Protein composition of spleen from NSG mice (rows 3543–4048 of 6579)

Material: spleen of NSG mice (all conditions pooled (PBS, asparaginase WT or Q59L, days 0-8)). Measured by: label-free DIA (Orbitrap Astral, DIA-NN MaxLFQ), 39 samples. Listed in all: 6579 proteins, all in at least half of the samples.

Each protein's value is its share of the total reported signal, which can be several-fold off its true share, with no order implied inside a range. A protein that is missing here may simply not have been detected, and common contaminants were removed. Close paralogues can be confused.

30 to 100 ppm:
  Aaas
  Aamdc
  Abca2
  Abhd6
  Ace
  Acox1
  Adar
  Adgre5
  Adnp
  Afm
  Agap1
  Agps
  Agrn
  Aim2
  Akap10
  Akap13
  Anapc1
  Anapc7
  Ank2
  Ank3
  Ankhd1
  Anln
  Ap4e1
  Aplp2
  Appl2
  Arfgef1
  Arhgap15
  Arhgap5
  Arhgef11
  Arid1b
  Atg5
  Atp9b
  Atxn3
  Bcas3
  Bckdk
  Bcs1l
  Bltp1
  Bmp2k
  Brd7
  C2
  C6
  C8b
  Capn5
  Cask
  Cblb
  Cbx1
  Cbx5
  Cc2d1a
  Ccdc127
  Ccdc47
  Ccdc50
  Ccdc88a
  Ccny
  Ccz1
  Cd177
  Cd200
  Cd200r1
  Cd2bp2
  Cd5l
  Cdc16
  Cdc40
  Cdc42bpg
  Cdk5rap3
  Cdkn2aip
  Cep250
  Chac2
  Chaf1b
  Chd1l
  Chmp2a
  Chuk
  Clasp1
  Clcc1
  Clcn3
  Clip2
  Cln5
  Clptm1
  Cma1
  Cnnm4
  Cnpy2
  Cog3
  Colec12
  Commd1
  Coro2a
  Cox15
  Cpeb4
  Cpn2
  Creld2
  Csnk1d
  Csnk2b
  Cul4b
  Cyp4v2
  Cyth3
  Daam2
  Dcaf1
  Dcaf5
  Ddx18
  Dennd2b
  Dennd2d
  Dgkz
  Dhrs3
  Dhx16
  Dhx38
  Dlgap4
  Dna2
  Dnaaf10
  Dnajb2
  Dnajc1
  Dohh
  Dok3
  Dph7
  Dtd2
  E2f4
  Egfr
  Eif2s3y
  Elane
  Elmo2
  Ensa
  Eogt
  Epb41l1
  Epdr1
  Ermap
  Ero1b
  Esam
  Exoc6
  Exosc5
  Fam114a1
  Fam210b
  Fam241a
  Fam3a
  Fcgr3
  Fgd5
  Fggy
  Fig4
  Fmo1
  Fmo5
  Fnbp1l
  Folh1
  Fpr1
  Frem2
  Fto
  Fxn
  Gabpb2
  Galnt12
  Galnt3
  Gas6
  Gatd1
  Gbp1
  Gcc1
  Gfm2
  Git2
  Gk
  Glmp
  Gna12
  Golga5
  Golm1
  Golph3l
  Gp6
  Grk3
  Grwd1
  Gsdme
  Gtf2b
  Gtf3c5
  Gucy1a2
  Hdhd3
  Heatr5b
  Heg1
  Helb
  Hells
  Hemk2
  Hgh1
  Hmgcs1
  Hmgn2
  Homer3
  Hras
  Iba57
  Ifi205a
  Ifi35
  Ifit1
  Ifit3
  Igf2r
  Il1r1
  Il1rap
  Ilvbl
  Inpp4a
  Ints8
  Ipo11
  Irag1
  Irf2bp1
  Irf2bpl
  Islr
  Itfg1
  Itga9
  Itgav
  Ivns1abp
  Josd2
  Katnal1
  Kdsr
  Kiaa2013
  Kif14
  Kif1c
  Kif22
  Kynu
  Lama5
  Lamb2
  Lamc1
  Larp4
  Ldb1
  Lemd2
  Letmd1
  Lgals1
  Lnpk
  Lrch3
  Lrpap1
  Lxn
  Lyar
  Lyplal1
  Lztfl1
  Man1a2
  Map4k1
  Marchf5
  Mark3
  Mbnl2
  Mecp2
  Med1
  Med17
  Mepce
  Mettl16
  Mfap1a/Mfap1b
  Mfsd2b
  Mgat1
  Mkln1
  Mmp8
  Mms22l
  Mospd2
  Mrc2
  Mre11
  Mrpl1
  Mrpl14
  Mrpl18
  Mrpl27
  Mrpl46
  Mrpl53
  Mrps15
  Mrps2
  Mrps23
  Mrps25
  Mrrf
  Mrtfb
  Mta1
  Mtm1
  Mtmr2
  Mtmr3
  Mtnd5
  Mtx2
  Nanp
  Nbeal2
  Ndrg2
  Nedd4l
  Nes
  Nfasc
  Nid2
  Nifk
  Nip7
  Nle1
  Nme4
  Nme7
  Nmnat3
  Nob1
  Nop9
  Ntan1
  Ntm
  Nudcd3
  Nup188
  Nup54
  Nup58
  Nup85
  Oga
  Optn
  Os9
  Otud6b
  P3h1
  P4ha1
  Pak1ip1
  Pam16
  Parg
  Parp12
  Pawr
  Pcbd2
  Pcdh1
  Pcyox1l
  Pdcl
  Pde6d
  Pdp1
  Pdpr
  Pelo
  Pgghg
  Pheta2
  Pi4k2a
  Pigq
  Pigu
  Pir
  Pira2
  Pitpnm1
  Plaat3
  Plcg1
  Plxna4
  Poldip3
  Pole
  Pole2
  Polr2m
  Pon1
  Ppic
  Ppil2
  Ppil3
  Ppp2r2d
  Ppp2r5b
  Ppp4c
  Prkca
  Prkcq
  Prkd2
  Prpf39
  Ptcd3
  Ptpn12
  Ptpn7
  Ptpn9
  Ptprm
  Pum3
  Pym1
  Pyroxd2
  Uncharacterized protein KIAA0930 homolog (Q3UE31)
  Uncharacterized protein FLJ45252 homolog (Q6PIU9)
  Qsox1
  Rab12
  Rab34
  Rab38
  Rab4a
  Rab8b
  Rabac1
  Rabep1
  Rad51
  Rap2b
  Rapgef2
  Rasa4
  Rbbp5
  Rbl1
  Rbm27
  Rbp4
  Rcc1
  Reck
  Recql
  Relch
  Rem1
  Rmc1
  Rnf14
  Rnf214
  Rnf25
  Rnf31
  Rpf1
  Rpf2
  Rsl1d1
  Rufy3
  Safb2
  Sardh
  Sash1
  Scaf11
  Scyl1
  Sde2
  Sdr39u1
  Sec11c
  Sec24a
  Sel1l
  Selenoh
  Selenoo
  Selp
  Serpina3n
  Sfxn2
  Sgcb
  Sh2d1b
  Sirt1
  Skic8
  Slamf1
  Slc12a7
  Slc15a4
  Slc16a3
  Slc30a9
  Slc38a5
  Slc44a1
  Smad1
  Smarce1
  Snx15
  Snx7
  Sowahc
  Srpk2
  Stam
  Strbp
  Sts
  Stx17
  Stx6
  Sugp1
  Sumf2
  Syne3
  Synj2bp
  Tab1
  Tarbp2
  Tax1bp1
  Tax1bp3
  Tbc1d1
  Tbc1d5
  Tbc1d9b
  Tbce
  Tbk1
  Tbl1x
  Tbl2
  Tbl3
  Tcof1
  Tdrd7
  Tes
  Tex10
  Tgfbr3
  Th
  Tifa
  Timeless
  Timm21
  Tk2
  Tm9sf3
  Tmed7
  Tmem120b
  Tmem214
  Tmem223
  Tnc
  Top3b
  Trabd
  Traf2
  Trappc1
  Trappc10
  Trim2
  Trim21
  Trim33
  Trmt10c
  Trmt6
  Trmt61a
  Trp53rka
  Tsr1
  Tssc4
  Ttc7a
  Tubb3
  Tut7
  Uaca
  Ube2a
  Ube3c
  Ubtf
  Ufsp2
  Upf2
  Uqcc3
  Usp19
  Vav2
  Vav3
  Vps26c
  Vps28
  Vps39
  Vps50
  Vrk1
  Vrk2
  Washc2
  Wdr18
  Wdr46
  Wdr55
  Wwp2
  Yars2
  Yes1
  Ylpm1
  Zc3h18

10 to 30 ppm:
  Aifm2
  Atp11c
  Ccm2
  Cd180
  Clp1
  Dym
  Ebna1bp2
  Eif2b1
  Epg5
  Exoc3l4
  Gpaa1
  Il36g
  Itpr3
  Lmf1
  Mrpl12
  Mrpl2
  Ndufaf4
  Nhlrc3
  Nit1
  Phldb1
  Phpt1
  Pros1
  Psmg1
  Rabl6
  Scamp1
  Snx8
  Ston1
  Tbc1d4
  Tp53bp1
  Vti1a
  Wbp11
  Wdr33
  Wdr4
  Zwilch